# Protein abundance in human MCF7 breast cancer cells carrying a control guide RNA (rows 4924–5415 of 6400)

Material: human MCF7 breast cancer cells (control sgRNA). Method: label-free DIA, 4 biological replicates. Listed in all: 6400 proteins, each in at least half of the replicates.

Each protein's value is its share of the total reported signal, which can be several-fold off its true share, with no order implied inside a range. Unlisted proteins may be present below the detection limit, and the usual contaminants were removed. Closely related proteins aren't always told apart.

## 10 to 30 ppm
CHDH (Choline dehydrogenase, mitochondrial); CTSC (Dipeptidyl peptidase 1); GMEB1 (Glucocorticoid modulatory element-binding protein 1); GPRIN1 (G protein-regulated inducer of neurite outgrowth 1); HDAC3 (Histone deacetylase 3); HLA-DRB1 (HLA class II histocompatibility antigen, DRB1 beta chain); KIF3B (Kinesin-like protein KIF3B); MED27 (Mediator of RNA polymerase II transcription subunit 27); MPC1 (Mitochondrial pyruvate carrier 1); MTMR12 (Myotubularin-related protein 12); MTMR14 (Phosphatidylinositol-3,5-bisphosphate 3-phosphatase MTMR14); OAS3 (2'-5'-oligoadenylate synthase 3); PAXIP1 (PAX-interacting protein 1); RAB20 (Ras-related protein Rab-20); RIOK1 (Serine/threonine-protein kinase RIO1); RPS6KA4 (Ribosomal protein S6 kinase alpha-4).
SLAIN2 (SLAIN motif-containing protein 2); SLC12A7 (Solute carrier family 12 member 7); SLC30A5 (Proton-coupled zinc antiporter SLC30A5); SNAP47 (Synaptosomal-associated protein 47); STAT6 (Signal transducer and activator of transcription 6); THAP11 (THAP domain-containing protein 11); TMUB2 (Transmembrane and ubiquitin-like domain-containing protein 2); TOB1 (Protein Tob1).

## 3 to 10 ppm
ABCB10 (ATP-binding cassette sub-family B member 10, mitochondrial); ABCD1 (ATP-binding cassette sub-family D member 1); ACBD6 (Acyl-CoA-binding domain-containing protein 6); ACTR8 (Actin-related protein 8); ADCK5 (Uncharacterized aarF domain-containing protein kinase 5); ADGRG7 (Adhesion G-protein coupled receptor G7); ADSS1 (Adenylosuccinate synthetase isozyme 1); AGO1 (Protein argonaute-1); AGPAT1 (1-acyl-sn-glycerol-3-phosphate acyltransferase alpha); AKAP11 (A-kinase anchor protein 11); ALG11 (GDP-Man:Man(3)GlcNAc(2)-PP-Dol alpha-1,2-mannosyltransferase); ALKBH1 (Nucleic acid dioxygenase ALKBH1); ANKRD20A8P (Ankyrin repeat domain-containing protein 20B); ANKRD52 (Serine/threonine-protein phosphatase 6 regulatory ankyrin repeat subunit C); ANLN (Anillin); AOAH (Acyloxyacyl hydrolase); AP4B1 (AP-4 complex subunit beta-1); APOL2 (Apolipoprotein L2); APTX (Aprataxin); ARHGEF10 (Rho guanine nucleotide exchange factor 10); ARHGEF12 (Rho guanine nucleotide exchange factor 12); ARID1B (AT-rich interactive domain-containing protein 1B); ARNT (Aryl hydrocarbon receptor nuclear translocator); ARRB2 (Beta-arrestin-2).
ARV1 (Protein ARV1); ASAP2 (Arf-GAP with SH3 domain, ANK repeat and PH domain-containing protein 2); ATG101 (Autophagy-related protein 101); ATP11C (Phospholipid-transporting ATPase IG); ATRN (Attractin); AURKA (Aurora kinase A); AVEN (Cell death regulator Aven); BARGIN/SH3BP1 (Bargin); BCL7B (B-cell CLL/lymphoma 7 protein family member B); BLOC1S4 (Biogenesis of lysosome-related organelles complex 1 subunit 4); BNIP2 (BCL2/adenovirus E1B 19 kDa protein-interacting protein 2); BOD1 (Biorientation of chromosomes in cell division protein 1); BORCS5 (BLOC-1-related complex subunit 5); BRD7 (Bromodomain-containing protein 7); BRI3 (Membrane protein BRI3); BRMS1 (Breast cancer metastasis-suppressor 1); BRMS1L (Breast cancer metastasis-suppressor 1-like protein); BTBD2 (BTB/POZ domain-containing protein 2); C19orf12 (Protein C19orf12); C1orf226 (Uncharacterized protein C1orf226); C1orf52 (UPF0690 protein C1orf52); CACTIN (Splicing factor Cactin); CADM1 (Cell adhesion molecule 1); CALCOCO2 (Calcium-binding and coiled-coil domain-containing protein 2).
CARD19 (Caspase recruitment domain-containing protein 19); CASKIN1/CASKIN2 (Caskin-1); CAV1 (Caveolin-1); CBX2 (Chromobox protein homolog 2); CCDC88C (Protein Daple); CCNDBP1 (Cyclin-D1-binding protein 1); CCNY (Cyclin-Y); CDAN1 (Codanin-1); CDC20 (Cell division cycle protein 20 homolog); CDCA8 (Borealin); CDK13 (Cyclin-dependent kinase 13); CDK5RAP2 (CDK5 regulatory subunit-associated protein 2); CEACAM5/CEACAM6 (Cell adhesion molecule CEACAM5); CEMIP2 (Cell surface hyaluronidase CEMIP2); CENPU (Centromere protein U); CEP170 (Centrosomal protein of 170 kDa); CEP43 (Centrosomal protein 43); CFAP157 (Cilia- and flagella-associated protein 157); CFAP36 (Cilia- and flagella-associated protein 36); CHAF1A (Chromatin assembly factor 1 subunit A); CHD6 (Chromodomain-helicase-DNA-binding protein 6); CHUK (Inhibitor of nuclear factor kappa-B kinase subunit alpha); CLDN7 (Claudin-7); CLK1 (Dual specificity protein kinase CLK1).
CMC1 (COX assembly mitochondrial protein homolog); CMIP (C-Maf-inducing protein); CMTR2 (Cap-specific mRNA (nucleoside-2'-O-)-methyltransferase 2); CNOT6 (CCR4-NOT transcription complex subunit 6); CNTRL (Centriolin); COA4 (Cytochrome c oxidase assembly factor 4 homolog, mitochondrial); COA5 (Cytochrome c oxidase assembly factor 5); COBLL1 (Cordon-bleu protein-like 1); COMTD1 (Catechol O-methyltransferase domain-containing protein 1); CPSF4 (Cleavage and polyadenylation specificity factor subunit 4); CRADD (Death domain-containing protein CRADD); CRTC1 (CREB-regulated transcription coactivator 1); CTNNBIP1 (Beta-catenin-interacting protein 1); CTTNBP2NL (CTTNBP2 N-terminal-like protein); CUTC (Copper homeostasis protein cutC homolog); CYP2J2 (Cytochrome P450 2J2); CYTH2 (Cytohesin-2); DDHD1 (Phospholipase DDHD1); DDX28 (Probable ATP-dependent RNA helicase DDX28); DGAT1 (Diacylglycerol O-acyltransferase 1); DGKQ (Diacylglycerol kinase theta); DHRS11 (Dehydrogenase/reductase SDR family member 11); DHX35 (Probable ATP-dependent RNA helicase DHX35); DMXL1 (DmX-like protein 1).
DMXL2 (DmX-like protein 2); DNAJB14 (DnaJ homolog subfamily B member 14); DNTTIP1 (Deoxynucleotidyltransferase terminal-interacting protein 1); DOCK1 (Dedicator of cytokinesis protein 1); DOCK8/DOCK7 (Dedicator of cytokinesis protein 8); DSN1 (Kinetochore-associated protein DSN1 homolog); DTX3L (E3 ubiquitin-protein ligase DTX3L); DUSP12 (Dual specificity protein phosphatase 12); DYM (Dymeclin); DYNC2I2 (Cytoplasmic dynein 2 intermediate chain 2); DYRK1A (Dual specificity tyrosine-phosphorylation-regulated kinase 1A); EDRF1 (Erythroid differentiation-related factor 1); EEIG2 (EEIG family member 2); EFHD1 (EF-hand domain-containing protein D1); EGLN1 (Egl nine homolog 1); ELP4 (Elongator complex protein 4); ELP6 (Elongator complex protein 6); ENPP4 (Bis(5'-adenosyl)-triphosphatase ENPP4); EP300 (Histone acetyltransferase p300); EPN3 (Epsin-3); ERBB3 (Receptor tyrosine-protein kinase erbB-3); ERI1 (3'-5' exoribonuclease 1); F8A1 (40-kDa huntingtin-associated protein); FAM120C (Constitutive coactivator of PPAR-gamma-like protein 2).
FAM185A (Protein FAM185A); FAM219B (Protein FAM219B); FAM83G (Protein FAM83G); FARP2 (FERM, ARHGEF and pleckstrin domain-containing protein 2); FBXL15 (F-box/LRR-repeat protein 15); FBXL19 (F-box/LRR-repeat protein 19); FBXO21 (F-box only protein 21); FBXO38 (F-box only protein 38); FBXW11 (F-box/WD repeat-containing protein 11); FLCN (Folliculin); FLVCR2 (Choline/ethanolamine transporter FLVCR2); FNDC10 (Fibronectin type III domain-containing protein 10); FOXO3 (Forkhead box protein O3); FOXRED2 (FAD-dependent oxidoreductase domain-containing protein 2); FPGS (Folylpolyglutamate synthase, mitochondrial); FRMD8 (FERM domain-containing protein 8); GATC (Glutamyl-tRNA(Gln) amidotransferase subunit C, mitochondrial); GCAT (2-amino-3-ketobutyrate coenzyme A ligase, mitochondrial); GDAP1 (Ganglioside-induced differentiation-associated protein 1); GGT1 (Glutathione hydrolase 1 proenzyme); GIT2 (ARF GTPase-activating protein GIT2); GLCE (D-glucuronyl C5-epimerase); GLUL (Glutamine synthetase); GMNN (Geminin).
GNG12 (Guanine nucleotide-binding protein G(I)/G(S)/G(O) subunit gamma-12); GNPDA2 (Glucosamine-6-phosphate deaminase 2); GOLIM4 (Golgi integral membrane protein 4); GPALPP1 (GPALPP motifs-containing protein 1); GPATCH2 (G patch domain-containing protein 2); GPN3 (GPN-loop GTPase 3); GPSM1 (G-protein-signaling modulator 1); GRAMD1A (Protein Aster-A); GRK6 (G protein-coupled receptor kinase 6); GRPEL2 (GrpE protein homolog 2, mitochondrial); GRTP1 (Growth hormone-regulated TBC protein 1); GTPBP1 (GTP-binding protein 1); GTPBP10 (GTP-binding protein 10); GZF1 (GDNF-inducible zinc finger protein 1); HACL1 (2-hydroxyacyl-CoA lyase 1); HAUS4 (HAUS augmin-like complex subunit 4); HAUS5 (HAUS augmin-like complex subunit 5); HDHD2 (Haloacid dehalogenase-like hydrolase domain-containing protein 2); HEATR5B (HEAT repeat-containing protein 5B); HEMK2 (Methyltransferase HEMK2); HIGD2A (HIG1 domain family member 2A, mitochondrial); HOMER1 (Homer protein homolog 1); HSD17B11 (Estradiol 17-beta-dehydrogenase 11); HSD17B7 (3-keto-steroid reductase/17-beta-hydroxysteroid dehydrogenase 7).
HSPA7 (Putative heat shock 70 kDa protein 7); HUS1 (Checkpoint protein HUS1); IDUA (Alpha-L-iduronidase); IFT22 (Intraflagellar transport protein 22 homolog); IFT25 (Intraflagellar transport protein 25 homolog); INPP5A (Inositol polyphosphate-5-phosphatase A); INPP5B (Type II inositol 1,4,5-trisphosphate 5-phosphatase); INPP5F (Phosphatidylinositide phosphatase SAC2); IP6K1 (Inositol hexakisphosphate kinase 1); IQSEC1 (IQ motif and SEC7 domain-containing protein 1); ITGA6 (Integrin alpha-6); JAK1 (Tyrosine-protein kinase JAK1); KANSL1L (KAT8 regulatory NSL complex subunit 1-like protein); KAT2A (Histone acetyltransferase KAT2A); KAT5 (Histone acetyltransferase KAT5); KAT8 (Histone acetyltransferase KAT8); KBTBD2 (Kelch repeat and BTB domain-containing protein 2); KCMF1 (E3 ubiquitin-protein ligase KCMF1); KCTD10 (BTB/POZ domain-containing adapter for CUL3-mediated RhoA degradation protein 3); KDELR3 (ER lumen protein-retaining receptor 3); KHDC4 (KH homology domain-containing protein 4); KIAA1191 (Putative monooxygenase p33MONOX); KIF20A (Kinesin-like protein KIF20A); KIFAP3 (Kinesin-associated protein 3).
KIN (DNA/RNA-binding protein KIN17); KLHDC3 (Kelch domain-containing protein 3); KLHL22 (Kelch-like protein 22); KMT2A (Histone-lysine N-methyltransferase 2A); LAMA5 (Laminin subunit alpha-5); LAMC1 (Laminin subunit gamma-1); LCMT2 (tRNA wybutosine-synthesizing protein 4); LDAH (Lipid droplet-associated hydrolase); LMBRD1 (Lysosomal cobalamin transport escort protein LMBD1); LMBRD2 (G-protein coupled receptor-associated protein LMBRD2); LMF1 (Lipase maturation factor 1); LMO7 (LIM domain only protein 7); LONRF2 (LON peptidase N-terminal domain and RING finger protein 2); LRCH3 (DISP complex protein LRCH3); LRRC8E (Volume-regulated anion channel subunit LRRC8E); LYRM2 (LYR motif-containing protein 2); MAEA (E3 ubiquitin-protein transferase MAEA); MAP3K7 (Mitogen-activated protein kinase kinase kinase 7); MAP4K3 (Mitogen-activated protein kinase kinase kinase kinase 3); MAP4K4/MINK1 (Mitogen-activated protein kinase kinase kinase kinase 4); MAP4K5 (Mitogen-activated protein kinase kinase kinase kinase 5); MAU2 (MAU2 chromatid cohesion factor homolog); MAZ/VEZF1 (Myc-associated zinc finger protein); MBD1 (Methyl-CpG-binding domain protein 1).
MBD4 (Methyl-CpG-binding domain protein 4); MBLAC2 (Acyl-coenzyme A thioesterase MBLAC2); MBTD1 (MBT domain-containing protein 1); MCEE (Methylmalonyl-CoA epimerase, mitochondrial); MCUR1 (Mitochondrial calcium uniporter regulator 1); MEST (Mesoderm-specific transcript homolog protein); MGLL (Monoglyceride lipase); MIER1 (Mesoderm induction early response protein 1); MIGA2 (Mitoguardin 2); MINK1 (Misshapen-like kinase 1); MKNK1 (MAP kinase-interacting serine/threonine-protein kinase 1); MOCOS (Molybdenum cofactor sulfurase); MOCS2 (Molybdopterin synthase catalytic subunit); MRPL33 (Large ribosomal subunit protein bL33m); MT-ND4 (NADH-ubiquinone oxidoreductase chain 4); MTARC2 (Mitochondrial amidoxime reducing component 2); MTFR1 (Mitochondrial fission regulator 1); MTIF3 (Translation initiation factor IF-3, mitochondrial); MTM1 (Myotubularin); MTMR4 (Phosphatidylinositol-3,5-bisphosphate 3-phosphatase MTMR4); MTMR9 (Myotubularin-related protein 9); MTSS2 (Protein MTSS 2); NAA40 (N-alpha-acetyltransferase 40); NBEAL1 (Neurobeachin-like protein 1).
NCAPD3 (Condensin-2 complex subunit D3); NCAPH2 (Condensin-2 complex subunit H2); NCK2 (Cytoplasmic protein NCK2); NCOA2 (Nuclear receptor coactivator 2); NDRG2 (Protein NDRG2); NDUFA3 (NADH dehydrogenase [ubiquinone] 1 alpha subcomplex subunit 3); NDUFAF7 (Protein arginine methyltransferase NDUFAF7, mitochondrial); NECTIN1 (Nectin-1); NECTIN4 (Nectin-4); NEDD1 (Protein NEDD1); NEK7 (Serine/threonine-protein kinase Nek7); NF1 (Neurofibromin); NFYA (Nuclear transcription factor Y subunit alpha); NHSL1 (NHS-like protein 1); NMI (N-myc-interactor); NOTCH2 (Neurogenic locus notch homolog protein 2); NR2C2AP (Nuclear receptor 2C2-associated protein); NR2F6 (Nuclear receptor subfamily 2 group F member 6); NSD3 (Histone-lysine N-methyltransferase NSD3); NTAN1 (Protein N-terminal asparagine amidohydrolase); NTAQ1 (Protein N-terminal glutamine amidohydrolase); OGFOD3 (2-oxoglutarate and iron-dependent oxygenase domain-containing protein 3); ORC6 (Origin recognition complex subunit 6); OSBPL1A (Oxysterol-binding protein-related protein 1).
OSBPL5 (Oxysterol-binding protein-related protein 5); PALLD (Palladin); PALM3 (Paralemmin-3); PARP2 (Poly [ADP-ribose] polymerase 2); PBLD (Phenazine biosynthesis-like domain-containing protein); PCM1 (Pericentriolar material 1 protein); PCTP (Phosphatidylcholine transfer protein); PDCL (Phosducin-like protein); PDSS2 (All trans-polyprenyl-diphosphate synthase PDSS2); PEX1 (Peroxisomal ATPase PEX1); PEX11A (Peroxisomal membrane protein 11A); PFKFB2 (6-phosphofructo-2-kinase/fructose-2,6-bisphosphatase 2); PHACTR4 (Phosphatase and actin regulator 4); PHF3 (PHD finger protein 3); PHKA1 (Phosphorylase b kinase regulatory subunit alpha, skeletal muscle isoform); PHLDB3 (Pleckstrin homology-like domain family B member 3); PHYH (Phytanoyl-CoA dioxygenase, peroxisomal); PIGH (Phosphatidylinositol N-acetylglucosaminyltransferase subunit H); PIK3R2 (Phosphatidylinositol 3-kinase regulatory subunit beta); PKNOX1 (Homeobox protein PKNOX1); PLEKHA5 (Pleckstrin homology domain-containing family A member 5); PLSCR1 (Phospholipid scramblase 1); PM20D2 (Xaa-Arg dipeptidase); PMS2 (Mismatch repair endonuclease PMS2).
PNISR (Arginine/serine-rich protein PNISR); PNMA1 (Paraneoplastic antigen Ma1); PNPLA6 (Patatin-like phospholipase domain-containing protein 6); POGLUT3 (Protein O-glucosyltransferase 3); POLR2M (DNA-directed RNA polymerase II subunit GRINL1A); POLR3D (DNA-directed RNA polymerase III subunit RPC4); PPP1R13B (Apoptosis-stimulating of p53 protein 1); PPP1R16A (Protein phosphatase 1 regulatory subunit 16A); PPP2R1B (Serine/threonine-protein phosphatase 2A 65 kDa regulatory subunit A beta isoform); PPP6R2 (Serine/threonine-protein phosphatase 6 regulatory subunit 2); PRKCZ (Protein kinase C zeta type); PRMT3 (Protein arginine N-methyltransferase 3); PRMT7 (Protein arginine N-methyltransferase 7); PRR11 (Proline-rich protein 11); PTPN18 (Tyrosine-protein phosphatase non-receptor type 18); PTPN21 (Tyrosine-protein phosphatase non-receptor type 21); PTTG3P (Putative pituitary tumor-transforming gene 3 protein); PVR (Poliovirus receptor); PXMP4 (Peroxisomal membrane protein 4); PYROXD2 (Pyridine nucleotide-disulfide oxidoreductase domain-containing protein 2); R3HDM1 (R3H domain-containing protein 1); RAB17 (Ras-related protein Rab-17); RAB19 (Ras-related protein Rab-19); RAB29 (Ras-related protein Rab-7L1).
RAD51C (DNA repair protein RAD51 homolog 3); RALBP1 (RalA-binding protein 1); RALGAPA1 (Ral GTPase-activating protein subunit alpha-1); RBBP6 (E3 ubiquitin-protein ligase RBBP6); RBM45 (RNA-binding protein 45); RBMXL1 (RNA binding motif protein, X-linked-like-1); RBSN (Rabenosyn-5); RC3H1 (Roquin-1); RECQL4 (ATP-dependent DNA helicase Q4); REPIN1 (DNA-binding protein REPIN1); REV1 (DNA repair protein REV1); RFTN1 (Raftlin); RGL2 (Ral guanine nucleotide dissociation stimulator-like 2); RGS19 (Regulator of G-protein signaling 19); RIGI (Antiviral innate immune response receptor RIG-I); RIPOR1 (Rho family-interacting cell polarization regulator 1); RNF167 (E3 ubiquitin-protein ligase RNF167); RNF214 (RING finger protein 214); RP2 (Protein XRP2); RP9 (Retinitis pigmentosa 9 protein); RPUSD3 (Mitochondrial mRNA pseudouridine synthase RPUSD3); RTN4IP1 (NAD(P)H oxidoreductase RTN4IP1, mitochondrial); RUNDC1 (RUN domain-containing protein 1); RXRB (Retinoic acid receptor RXR-beta).
RYBP (RING1 and YY1-binding protein); SASH1 (SAM and SH3 domain-containing protein 1); SAV1 (Protein salvador homolog 1); SBF1 (Myotubularin-related protein 5); SDC4 (Syndecan-4); SEPHS2 (Selenide, water dikinase 2); SERINC3 (Serine incorporator 3); SETD1A (Histone-lysine N-methyltransferase SETD1A); SETX (Probable helicase senataxin); SGSM3 (Small G protein signaling modulator 3); SH3PXD2B (SH3 and PX domain-containing protein 2B); SHOC2 (Leucine-rich repeat protein SHOC-2); SHROOM2 (Protein Shroom2); SIRT1 (NAD-dependent protein deacetylase sirtuin-1); SLC20A1 (Sodium-dependent phosphate transporter 1); SLC25A16 (Solute carrier family 25 member 16); SLC2A10 (Solute carrier family 2, facilitated glucose transporter member 10); SLC30A6 (Zinc transporter 6); SLC30A9 (Proton-coupled zinc antiporter SLC30A9, mitochondrial); SLC35A3 (UDP-N-acetylglucosamine transporter); SLC6A6 (Sodium- and chloride-dependent taurine transporter); SLCO4A1 (Solute carrier organic anion transporter family member 4A1); SMAD1 (Mothers against decapentaplegic homolog 1); SMAD3 (Mothers against decapentaplegic homolog 3).
SMARCAD1 (SWI/SNF-related matrix-associated actin-dependent regulator of chromatin subfamily A containing DEAD/H box 1); SMARCAL1 (SWI/SNF-related matrix-associated actin-dependent regulator of chromatin subfamily A-like protein 1); SMG6 (Telomerase-binding protein EST1A); SMYD4 (Protein-lysine N-methyltransferase SMYD4); SNAPC4 (snRNA-activating protein complex subunit 4); SNX24 (Sorting nexin-24); SP110 (Sp110 nuclear body protein); SP2 (Transcription factor Sp2); SPG11 (Spatacsin); SPICE1 (Spindle and centriole-associated protein 1); SPTSSB (Serine palmitoyltransferase small subunit B); SRGAP1 (SLIT-ROBO Rho GTPase-activating protein 1); SRSF11 (Serine/arginine-rich splicing factor 11); STAT5B (Signal transducer and activator of transcription 5B); STIM1 (Stromal interaction molecule 1); STK4 (Serine/threonine-protein kinase 4); SULT1A3/SULT1A4 (Sulfotransferase 1A3); SURF2 (Surfeit locus protein 2); SVIP (Small VCP/p97-interacting protein); SYF2 (Pre-mRNA-splicing factor SYF2); SYNJ2 (Synaptojanin-2); SYT1 (Synaptotagmin-1); SYT10 (Synaptotagmin-10); TAF9 (Transcription initiation factor TFIID subunit 9).
TANC1 (Protein TANC1); TAPT1 (Transmembrane anterior posterior transformation protein 1 homolog); TBC1D20 (TBC1 domain family member 20); TBC1D2B (TBC1 domain family member 2B); TBC1D7 (TBC1 domain family member 7); TBL1X/TBL1Y (F-box-like/WD repeat-containing protein TBL1X); TERF2 (Telomeric repeat-binding factor 2); TEX2 (Testis-expressed protein 2); TFF1 (Trefoil factor 1); TGFBRAP1 (Transforming growth factor-beta receptor-associated protein 1); TGS1 (Trimethylguanosine synthase); TIMM17A (Mitochondrial import inner membrane translocase subunit Tim17-A); TLK1 (Serine/threonine-protein kinase tousled-like 1); TLN2 (Talin-2); TM7SF3 (Transmembrane 7 superfamily member 3); TMEM102 (Transmembrane protein 102); TMEM120B (Transmembrane protein 120B); TMEM30A (Cell cycle control protein 50A); TMEM30B (Cell cycle control protein 50B); TMPRSS11D/ARAP2 (Transmembrane protease serine 11D); TNK1 (Non-receptor tyrosine-protein kinase TNK1); TNS2/TNS3 (Tensin-2); TONSL (Tonsoku-like protein); TPRKB (EKC/KEOPS complex subunit TPRKB).
TRAF3IP1 (TRAF3-interacting protein 1); TRAF7 (E3 ubiquitin-protein ligase TRAF7); TRAPPC10 (Trafficking protein particle complex subunit 10); TRAPPC11 (Trafficking protein particle complex subunit 11); TRAPPC13 (Trafficking protein particle complex subunit 13); TRIM37 (E3 ubiquitin-protein ligase TRIM37); TRIM65 (E3 ubiquitin-protein ligase TRIM65); TRIO (Triple functional domain protein); TTC13 (Tetratricopeptide repeat protein 13); TTC34 (Tetratricopeptide repeat protein 34); TTC4 (Tetratricopeptide repeat protein 4); TTF1 (Transcription termination factor 1); TTPAL (Alpha-tocopherol transfer protein-like); TUBGCP3 (Gamma-tubulin complex component 3); TUFT1 (Tuftelin); TUT7 (Terminal uridylyltransferase 7); TYW1B/TYW1 (S-adenosyl-L-methionine-dependent tRNA 4-demethylwyosine synthase TYW1B); UBE2E3 (Ubiquitin-conjugating enzyme E2 E3); UBE2F (NEDD8-conjugating enzyme UBE2F); UBR1 (E3 ubiquitin-protein ligase UBR1); UNC13B (Protein unc-13 homolog B); UNK (RING finger protein unkempt homolog); UPRT (Uracil phosphoribosyltransferase homolog); USP16 (Ubiquitin carboxyl-terminal hydrolase 16).
USP34 (Ubiquitin carboxyl-terminal hydrolase 34); UTP25 (U3 small nucleolar RNA-associated protein 25 homolog); UTRN (Utrophin); UVRAG (UV radiation resistance-associated gene protein); UXT (Protein UXT); VEZF1 (Vascular endothelial zinc finger 1); VEZT (Vezatin); VHL (von Hippel-Lindau disease tumor suppressor); VPS13D (Intermembrane lipid transfer protein VPS13D); VPS35L (VPS35 endosomal protein-sorting factor-like); VPS37A (Vacuolar protein sorting-associated protein 37A); WDR24 (GATOR2 complex protein WDR24); WDR83 (WD repeat domain-containing protein 83); WDR89 (WD repeat-containing protein 89); WRAP53 (Telomerase Cajal body protein 1); WWP2 (NEDD4-like E3 ubiquitin-protein ligase WWP2); XPO6 (Exportin-6); YBEY (Endoribonuclease YbeY); YIF1B (Protein YIF1B); YIPF2 (Protein YIPF2); YTHDC2 (3'-5' RNA helicase YTHDC2); ZBTB11 (Zinc finger and BTB domain-containing protein 11); ZC3H3 (Zinc finger CCCH domain-containing protein 3); ZCCHC17 (Zinc finger CCHC domain-containing protein 17).
ZCCHC3 (Zinc finger CCHC domain-containing protein 3); ZFAND2B (AN1-type zinc finger protein 2B); ZFP36L2 (mRNA decay activator protein ZFP36L2); ZHX3 (Zinc fingers and homeoboxes protein 3); ZMYM4 (Zinc finger MYM-type protein 4); ZNF318 (Zinc finger protein 318); ZNF511 (Zinc finger protein 511); ZNF574 (Zinc finger protein 574); ZNF652 (Zinc finger protein 652); ZNF732 (Zinc finger protein 732); ZNRF1 (E3 ubiquitin-protein ligase ZNRF1); ZYG11B (Protein zyg-11 homolog B).